**ACOT7 (Acyl-CoA thioesterase 7), Sus scrofa [A0A287A7V2]**

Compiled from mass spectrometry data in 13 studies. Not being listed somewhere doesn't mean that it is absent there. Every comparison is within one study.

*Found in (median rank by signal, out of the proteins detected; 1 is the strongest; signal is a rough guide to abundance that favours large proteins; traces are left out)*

caudate nucleus; #230 of 5100 (1 study)
cerebral cortex; #230 of 4600 (1 study)
stomach pylorus; #580 of 3000 (1 study)
sperm; #450 of 1700 (1 study)
pancreatic ductal organoids; #1200 of 8300 (1 study)
stomach fundus; #670 of 2400 (1 study)
distal colon; #820 of 3200 (1 study)
duodenum; #930 of 3500 (1 study)
sperm; #610 of 1500 (2 studies, 450 to 780)
proximal colon; #930 of 3500 (1 study)
anterior pituitary cells; #1300 of 6400 (1 study)
cecum; #1100 of 3500 (1 study)
granulosa cells; #1200 of 3700 (2 studies, 760 to 1600)
ileum; #1100 of 3300 (1 study)
jejunum; #1300 of 3500 (1 study)
endometrium; #1600 of 5100 (1 study)
peripheral blood mononuclear cells; #1300 of 2800 (1 study)
lung; #2000 of 6100 (1 study)
liver; #3600 of 5600 (1 study)